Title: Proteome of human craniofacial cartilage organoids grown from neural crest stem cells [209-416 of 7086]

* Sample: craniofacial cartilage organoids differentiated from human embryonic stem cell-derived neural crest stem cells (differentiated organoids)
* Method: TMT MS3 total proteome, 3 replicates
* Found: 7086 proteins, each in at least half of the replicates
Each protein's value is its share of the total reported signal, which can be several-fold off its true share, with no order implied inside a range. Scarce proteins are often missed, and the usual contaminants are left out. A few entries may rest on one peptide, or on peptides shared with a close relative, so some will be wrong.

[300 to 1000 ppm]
Alpha-aminoadipic semialdehyde synthase, mitochondrial (AASS) [Q9UDR5]; Very long-chain specific acyl-CoA dehydrogenase, mitochondrial (ACADVL) [P49748]; ATP-citrate synthase (ACLY) [P53396]; Medium-chain acyl-CoA ligase ACSF2, mitochondrial (ACSF2) [Q96CM8]; Fatty acid CoA ligase Acsl3 (ACSL3) [O95573]; Actin, cytoplasmic 2 (ACTG1) [P63261]; Alcohol dehydrogenase class-3 (ADH5) [P11766]; Adenosine kinase (ADK) [P55263].
Acylglycerol kinase, mitochondrial (AGK) [Q53H12]; Agrin (AGRN) [O00468]; Aldehyde dehydrogenase X, mitochondrial (ALDH1B1) [P30837]; Aldehyde dehydrogenase, mitochondrial (ALDH2) [P05091]; Angiopoietin-related protein 4 (ANGPTL4) [Q9BY76]; Apolipoprotein D (APOD) [P05090]; Apolipoprotein E (APOE) [P02649]; ATP synthase F(1) complex subunit gamma, mitochondrial (ATP5F1C) [P36542].
ATP synthase peripheral stalk subunit d, mitochondrial (ATP5PD) [O75947]; V-type proton ATPase subunit C 1 (ATP6V1C1) [P21283]; eIF5-mimic protein 2 (BZW1) [Q7L1Q6]; Multifunctional protein CAD (CAD) [P27708]; Calumenin (CALU) [O43852]; Calcium/calmodulin-dependent protein kinase type II subunit beta (CAMK2B) [Q13554]; Cullin-associated NEDD8-dissociated protein 1 (CAND1) [Q86VP6]; Catalase (CAT) [P04040].
Caveolae-associated protein 1 (CAVIN1) [Q6NZI2]; CCN family member 1 (CCN1) [O00622]; T-complex protein 1 subunit beta (CCT2) [P78371]; T-complex protein 1 subunit eta (CCT7) [Q99832]; T-complex protein 1 subunit theta (CCT8) [P50990]; CD44 antigen (CD44) [P16070]; Serine/threonine-protein kinase MRCK beta (CDC42BPB) [Q9Y5S2]; Chloride intracellular channel protein 4 (CLIC4) [Q9Y696].
CCR4-NOT transcription complex subunit 1 (CNOT1) [A5YKK6]; Collagen alpha-1(XI) chain (COL11A1) [P12107]; Collagen alpha-1(III) chain (COL3A1) [P02461]; Collagen alpha-2(V) chain (COL5A2) [P05997]; Coatomer subunit alpha (COPA) [P53621]; Coatomer subunit beta (COPB1) [P53618]; Coatomer subunit beta' (COPB2) [P35606]; COP9 signalosome complex subunit 4 (COPS4) [Q9BT78].
Copine-3 (CPNE3) [O75131]; Quinone oxidoreductase (CRYZ) [Q08257]; Cathepsin D (CTSD) [P07339]; Stromal cell-derived factor 1 (CXCL12) [P48061]; Serine/threonine-protein kinase DCLK1 (DCLK1) [O15075]; Decorin (DCN) [P07585]; Neuronal migration protein doublecortin (DCX) [O43602]; ATP-dependent RNA helicase A (DHX9) [Q08211].
Dedicator of cytokinesis protein 7 (DOCK7) [Q96N67]; Dihydropyrimidinase-related protein 4 (DPYSL4) [O14531]; Delta(3,5)-Delta(2,4)-dienoyl-CoA isomerase, mitochondrial (ECH1) [Q13011]; Eukaryotic translation initiation factor 4 gamma 1 (EIF4G1) [Q04637]; EMILIN-1 (EMILIN1) [Q9Y6C2]; Beta-enolase (ENO3) [P13929]; Erlin-1 (ERLIN1) [O75477]; Endoplasmic reticulum resident protein 44 (ERP44) [Q9BS26].
Eukaryotic peptide chain release factor subunit 1 (ETF1) [P62495]; Electron transfer flavoprotein subunit beta (ETFB) [P38117]; Protein FAM3C (FAM3C) [Q92520]; Four and a half LIM domains protein 1 (FHL1) [Q13642]; Protein flightless-1 homolog (FLII) [Q13045]; Flotillin-1 (FLOT1) [O75955]; Ferritin light chain (FTL) [P02792]; Polypeptide N-acetylgalactosaminyltransferase 2 (GALNT2) [Q10471].
Neutral alpha-glucosidase AB (GANAB) [Q14697]; Lysosomal acid glucosylceramidase (GBA1) [P04062]; Golgi-specific brefeldin A-resistance guanine nucleotide exchange factor 1 (GBF1) [Q92538]; Rab GDP dissociation inhibitor alpha (GDI1) [P31150]; Glutamate dehydrogenase 1, mitochondrial (GLUD1) [P00367]; N-acetylglucosamine-6-sulfatase (GNS) [P15586]; Glypican-4 (GPC4) [O75487]; Neuronal membrane glycoprotein M6-a (GPM6A) [P51674].
Progranulin (GRN) [P28799]; Glutathione S-transferase Mu 2 (GSTM2) [P28161]; Glycogen [starch] synthase, muscle (GYS1) [P13807]; Histone H1.2 (H1-2) [P16403]; Histone H1.4 (H1-4) [P10412]; Beta-hexosaminidase subunit alpha (HEXA) [P06865]; Heterogeneous nuclear ribonucleoprotein U (HNRNPU) [Q00839]; Heterogeneous nuclear ribonucleoprotein U-like protein 2 (HNRNPUL2) [Q1KMD3].
Heterochromatin protein 1-binding protein 3 (HP1BP3) [Q5SSJ5]; Heparan sulfate glucosamine 3-O-sulfotransferase 3A1 (HS3ST3A1) [Q9Y663]; Heat shock 70 kDa protein 1B (HSPA1B) [P0DMV9]; Heat shock protein beta-1 (HSPB1) [P04792]; Basement membrane-specific heparan sulfate proteoglycan core protein (HSPG2) [P98160]; Gamma-interferon-inducible protein 16 (IFI16) [Q16666]; Insulin-like growth factor 2 (IGF2) [P01344]; Insulin-like growth factor 2 mRNA-binding protein 1 (IGF2BP1) [Q9NZI8].
MICOS complex subunit MIC60 (IMMT) [Q16891]; Inosine-5'-monophosphate dehydrogenase 2 (IMPDH2) [P12268]; Alpha-internexin (INA) [Q16352]; Inositol 1,4,5-trisphosphate-gated calcium channel ITPR1 (ITPR1) [Q14643]; Isovaleryl-CoA dehydrogenase, mitochondrial (IVD) [P26440]; Kinesin heavy chain isoform 5A (KIF5A) [Q12840]; Kinesin-1 heavy chain (KIF5B) [P33176]; Laminin subunit alpha-4 (LAMA4) [Q16363].
Laminin subunit beta-1 (LAMB1) [P07942]; Lysosome-associated membrane glycoprotein 1 (LAMP1) [P11279]; Lamin-B2 (LMNB2) [Q03252]; Lipoprotein lipase (LPL) [P06858]; Lumican (LUM) [P51884]; Microtubule-actin cross-linking factor 1, isoforms 1/2/3/4/5 (MACF1) [Q9UPN3]; Core histone macro-H2A.2 (MACROH2A2) [Q9P0M6]; Myeloid-derived growth factor (MYDGF) [Q969H8].
Myosin-8 (MYH8) [P13535]; Myosin regulatory light chain 11 (MYL11) [Q96A32]; Myoferlin (MYOF) [Q9NZM1]; N-alpha-acetyltransferase 15, NatA auxiliary subunit (NAA15) [Q9BXJ9]; Neural cell adhesion molecule 1 (NCAM1) [P13591]; Nck-associated protein 1 (NCKAP1) [Q9Y2A7]; NADH-ubiquinone oxidoreductase 75 kDa subunit, mitochondrial (NDUFS1) [P28331]; Nucleolar protein 58 (NOP58) [Q9Y2X3].
Puromycin-sensitive aminopeptidase (NPEPPS) [P55786]; Vesicle-fusing ATPase (NSF) [P46459]; Nucleobindin-1 (NUCB1) [Q02818]; Nuclear pore complex protein Nup133 (NUP133) [Q8WUM0]; Nuclear pore complex protein Nup155 (NUP155) [O75694]; Nuclear transport factor 2 (NUTF2) [P61970]; 2-oxoglutarate dehydrogenase complex component E1 (OGDH) [Q02218]; Olfactomedin-like protein 3 (OLFML3) [Q9NRN5].
Prolyl 3-hydroxylase 1 (P3H1) [Q32P28]; Prolyl 4-hydroxylase subunit alpha-2 (P4HA2) [O15460]; Bifunctional 3'-phosphoadenosine 5'-phosphosulfate synthase 2 (PAPSS2) [O95340]; Protein disulfide-isomerase A3 (PDIA3) [P30101]; Protein disulfide-isomerase A5 (PDIA5) [Q14554]; Protein disulfide-isomerase A6 (PDIA6) [Q15084]; ATP-dependent 6-phosphofructokinase, muscle type (PFKM) [P08237]; Phosphoglycerate kinase 1 (PGK1) [P00558].
Phosphoglucomutase-1 (PGM1) [P36871]; Phosphoacetylglucosamine mutase (PGM3) [O95394]; Prohibitin 1 (PHB1) [P35232]; Pyruvate kinase PKM (PKM) [P14618]; GDP-fucose protein O-fucosyltransferase 2 (POFUT2) [Q9Y2G5]; Inorganic pyrophosphatase 2, mitochondrial (PPA2) [Q9H2U2]; Peptidyl-prolyl cis-trans isomerase C (PPIC) [P45877]; Serine/threonine-protein phosphatase PP1-gamma catalytic subunit (PPP1CC) [P36873].
Lysosomal Pro-X carboxypeptidase (PRCP) [P42785]; Thioredoxin-dependent peroxide reductase, mitochondrial (PRDX3) [P30048]; Glucosidase 2 subunit beta (PRKCSH) [P14314]; Pre-mRNA-processing-splicing factor 8 (PRPF8) [Q6P2Q9]; 26S proteasome regulatory subunit 7 (PSMC2) [P35998]; 26S proteasome non-ATPase regulatory subunit 1 (PSMD1) [Q99460]; 26S proteasome non-ATPase regulatory subunit 11 (PSMD11) [O00231]; 26S proteasome non-ATPase regulatory subunit 12 (PSMD12) [O00232].
26S proteasome non-ATPase regulatory subunit 13 (PSMD13) [Q9UNM6]; 26S proteasome non-ATPase regulatory subunit 14 (PSMD14) [O00487]; 26S proteasome non-ATPase regulatory subunit 2 (PSMD2) [Q13200]; 26S proteasome non-ATPase regulatory subunit 3 (PSMD3) [O43242]; Prostaglandin E synthase (PTGES) [O14684]; Ras-related protein Rab-18 (RAB18) [Q9NP72]; Ras-related protein Rab-1A (RAB1A) [P62820]; Ras-related protein Rab-2B (RAB2B) [Q8WUD1].
Ras-related protein Rab-3C (RAB3C) [Q96E17]; Small ribosomal subunit protein RACK1 (RACK1) [P63244]; Ras-related protein Rap-1b (RAP1B) [P61224]; Reticulocalbin-1 (RCN1) [Q15293]; ATP-dependent DNA helicase Q1 (RECQL) [P46063]; Receptor expression-enhancing protein 5 (REEP5) [Q00765]; Large ribosomal subunit protein uL16 (RPL10) [P27635]; Large ribosomal subunit protein eL14 (RPL14) [P50914].
Large ribosomal subunit protein eL18 (RPL18) [Q07020]; Large ribosomal subunit protein eL20 (RPL18A) [Q02543]; Dolichyl-diphosphooligosaccharide--protein glycosyltransferase subunit 2 (RPN2) [P04844]; Small ribosomal subunit protein uS9 (RPS16) [P62249]; Small ribosomal subunit protein uS5 (RPS2) [P15880]; Small ribosomal subunit protein uS12 (RPS23) [P62266]; Small ribosomal subunit protein eS4, X isoform (RPS4X) [P62701]; Small ribosomal subunit protein uS4 (RPS9) [P46781].
Reticulon-1 (RTN1) [Q16799]; Protein RUFY3 (RUFY3) [Q7L099]; RuvB-like 1 (RUVBL1) [Q9Y265]; Protein S100-A10 (S100A10) [P60903]; Protein S100-A4 (S100A4) [P26447]; Sterol carrier protein 2 (SCP2) [P22307]; Secernin-1 (SCRN1) [Q12765]; Neuronal-specific septin-3 (SEPTIN3) [Q9UH03].
Septin-4 (SEPTIN4) [O43236]; Serine hydroxymethyltransferase, mitochondrial (SHMT2) [P34897]; Superkiller complex protein 3 (SKIC3) [Q6PGP7]; Tricarboxylate transport protein, mitochondrial (SLC25A1) [P53007]; ADP/ATP translocase 2 (SLC25A5) [P05141]; Spermine synthase (SMS) [P52788]; Signal recognition particle subunit SRP68 (SRP68) [Q9UHB9]; Signal recognition particle subunit SRP72 (SRP72) [O76094].
Sushi repeat-containing protein SRPX (SRPX) [P78539]; Succinate--CoA ligase [GDP-forming] subunit beta, mitochondrial (SUCLG2) [Q96I99]; Extracellular sulfatase Sulf-2 (SULF2) [Q8IWU5]; Synemin (SYNM) [O15061]; TBC1 domain family member 15 (TBC1D15) [Q8TC07]; Transmembrane 9 superfamily member 3 (TM9SF3) [Q9HD45]; Transmembrane 9 superfamily member 4 (TM9SF4) [Q92544]; Transmembrane emp24 domain-containing protein 7 (TMED7) [Q9Y3B3].
Voltage-gated monoatomic cation channel TMEM109 (TMEM109) [Q9BVC6]; Protein disulfide-isomerase TMX3 (TMX3) [Q96JJ7]; Mitochondrial import receptor subunit TOM70 (TOMM70) [O94826]; DNA topoisomerase 1 (TOP1) [P11387]; Titin (TTN) [Q8WZ42]; Tubulin alpha-4A chain (TUBA4A) [P68366]; Thioredoxin domain-containing protein 5 (TXNDC5) [Q8NBS9]; E3 ubiquitin-protein ligase UBR4 (UBR4) [Q5T4S7].
UDP-glucose:glycoprotein glucosyltransferase 1 (UGGT1) [Q9NYU2]; Protein unc-45 homolog B (UNC45B) [Q8IWX7]; Cytochrome b-c1 complex subunit 1, mitochondrial (UQCRC1) [P31930]; Valine--tRNA ligase (VARS1) [P26640]; Synaptic vesicle membrane protein VAT-1 homolog (VAT1) [Q99536]; Non-selective voltage-gated ion channel VDAC2 (VDAC2) [P45880]; Vacuolar protein sorting-associated protein 35 (VPS35) [Q96QK1]; Tryptophan--tRNA ligase, cytoplasmic (WARS1) [P23381].